Title: PC 42:3

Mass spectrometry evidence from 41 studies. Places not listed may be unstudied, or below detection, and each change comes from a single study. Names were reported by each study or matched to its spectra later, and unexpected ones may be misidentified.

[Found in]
• liver (Mus musculus); 7 studies
• blood plasma (Mus musculus); 5 studies
• blood plasma (Homo sapiens); 3 studies
• sciatic nerve (Mus musculus); 3 studies
• brain (Mus musculus); 2 studies
• kidney (Mus musculus); 2 studies
• blood serum (Mus musculus); 2 studies
• lung (Mus musculus); 2 studies
• blood plasma (Rattus norvegicus); 2 studies
• skeletal muscle (Danio rerio); 1 study
• HEK293 cells (Homo sapiens); 1 study
• blood serum (Homo sapiens); 1 study
• Huh7 cells (Homo sapiens); 1 study
• Huh-7 Lok cells (Homo sapiens); 1 study
• BT-549 cells (Homo sapiens); 1 study
• prostate (Homo sapiens); 1 study
• 22Rv1 cells (Homo sapiens); 1 study
• A375 cells (Homo sapiens); 1 study
• MIA PaCa-2 cells (Homo sapiens); 1 study
• blood (Homo sapiens); 1 study
• foreskin fibroblasts (Homo sapiens with human cytomegalovirus); 1 study
• foreskin fibroblasts (Homo sapiens); 1 study
• foreskin fibroblasts (Homo sapiens with Human betaherpesvirus 5); 1 study
• umbilical vein endothelial cells (Homo sapiens); 1 study
• ARPE-19 cells (Homo sapiens); 1 study
• MRC-5 cells (Homo sapiens); 1 study
• MRC-9 cells (Homo sapiens); 1 study
• HT-1080 cells (Homo sapiens); 1 study
• foreskin fibroblasts (Human betaherpesvirus 5); 1 study
• umbilical vein endothelial cells (Human betaherpesvirus 5); 1 study
• ARPE-19 cells (Human betaherpesvirus 5); 1 study
• MRC-5 cells (Human betaherpesvirus 5); 1 study
• MRC-9 cells (Human betaherpesvirus 5); 1 study
• adrenal gland (Mus musculus); 1 study
• brown adipose tissue (Mus musculus); 1 study
• small intestine (Mus musculus); 1 study
• retina (Mus musculus); 1 study
• dorsal root ganglion (Mus musculus); 1 study
• epididymal adipose tissue (Mus musculus); 1 study
• cerebral cortex (Mus musculus); 1 study
• skeletal muscle (Mus musculus); 1 study
• lung airways (Mus musculus); 1 study
• lung (Mus musculus with Mycobacterium tuberculosis); 1 study
• spinal cord (Mus musculus); 1 study
• heart ventricle (Mus musculus); 1 study
• mPDAC1 cells (Mus musculus); 1 study
• pancreatic cancer cells (Mus musculus); 1 study
• leaf (Ocimum basilicum); 1 study
• supraspinatus muscle (Rattus norvegicus); 1 study
• distal colon (Rattus norvegicus); 1 study
• colon (Rattus norvegicus); 1 study
• intestinal neoplasm (Rattus norvegicus); 1 study
• liver (Rattus norvegicus); 1 study
• blood serum (Rattus norvegicus); 1 study
• hippocampus (Rattus norvegicus); 1 study
• heart (Rattus norvegicus); 1 study
• kidney (Rattus norvegicus); 1 study
• lung (Rattus norvegicus); 1 study

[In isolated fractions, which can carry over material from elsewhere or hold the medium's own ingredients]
• skeletal muscle, mitochondria (Mus musculus); 1 study

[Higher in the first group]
• high-fat diet vs control diet, at 24 weeks [dorsal root ganglia of male C57BL/6 mice]: 2.9× (n=10)
• aged (112 weeks) vs young (8 weeks) [liver of male C57BL/6J mice]: 1.7× (n=5)

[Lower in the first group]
• alkylglycerol diet vs standard chow, in dilated cardiomyopathy [blood plasma of 26-week-old female mice]: 2.1× (n=7)
• alkylglycerol diet vs standard chow, in non-transgenic mice [blood plasma of 26-week-old female mice]: 3.2× (n=11)
• alkylglycerol diet vs standard chow, in dilated cardiomyopathy [blood plasma of 26-week-old male mice]: 3× (n=8)
• streptozotocin-induced diabetes (16 weeks) vs non-diabetic vehicle [blood plasma of adult male FVB/NJ mice]: 2× (n=6)
• fasted vs fed in TgL mice after tamoxifen [serum of adult mice]: 2.7× (n=4)
• aged (112 weeks) vs young (8 weeks) [cerebral cortex of male C57BL/6J mice]: 2× (n=5)
• diet reversal to 10% fat vs continued high-fat diet, at 24 weeks [dorsal root ganglia of male C57BL/6 mice]: 2.3× (n=10)
• diet reversal to 10% fat vs continued high-fat diet, both with streptozotocin, at 24 weeks [dorsal root ganglia of male C57BL/6 mice]: 3× (n=10)
• alkylglycerol diet vs standard chow, in dilated cardiomyopathy [ventricles of 26-week-old male mice]: 1.7× (n=8)
• alkylglycerol diet vs standard chow, in non-transgenic mice [ventricles of 26-week-old male mice]: 2.1× (n=7)
• alpha-eleostearic acid (50 uM, 24 h) vs vehicle, in TIFM [mouse pancreatic ductal adenocarcinoma mPDAC1 cells cultured in tumor interstitial fluid medium (TIFM)]: 2.7× (n=3)
• alpha-eleostearic acid (50 uM, 24 h) vs vehicle, in TIFM plus arginine [mouse pancreatic ductal adenocarcinoma mPDAC1 cells cultured in TIFM supplemented with arginine (1.149 mM)]: 1.6× (n=3)
• tung oil-BSA vs fatty acid-free BSA, cells in TIFM [mouse mPDAC1 pancreatic cancer cells cultured in TIFM (tumor interstitial fluid medium)]: 1.9× (n=3)
• arginine supplementation (1.149 mM) vs none, in TIFM with lipid-replete serum [KrasG12D; Trp53-null mouse pancreatic ductal adenocarcinoma cells (mPDAC1) cultured in TIFM supplemented with 1.149 mM arginine vs KrasG12D; Trp53-null mouse pancreatic ductal adenocarcinoma cells (mPDAC1) cultured in TIFM]: 1.7× (n=3)
• Cre-positive (Myrf loss) vs Cre-negative, 12 weeks after tamoxifen [spinal cord of Plp1-iCKO-Myrf mice]: 2.5× (n=5)
• Cre-positive (Myrf loss) vs Cre-negative, 18 weeks after tamoxifen [spinal cord of Plp1-iCKO-Myrf mice]: 1.6× (n=8)
• caPI3K transgene (homozygous) vs non-transgenic, females [ventricles of approximately 20-week-old female FVB/N mice]: 1.6× (n=12)